Caenorhabditis elegans CELE_F38E9.5 – Twinfilin [Q20173]

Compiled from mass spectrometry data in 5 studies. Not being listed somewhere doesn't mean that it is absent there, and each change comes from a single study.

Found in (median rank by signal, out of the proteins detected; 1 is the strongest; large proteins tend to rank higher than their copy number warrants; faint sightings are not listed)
• young adult	no. 1400 of 5400 (1 study)
• whole body	no. 1400 of 5100 (3 studies, 1400 to 2000)
• larva	no. 1400 of 3300 (1 study)
• dauer larva	no. 1400 of 3100 (1 study)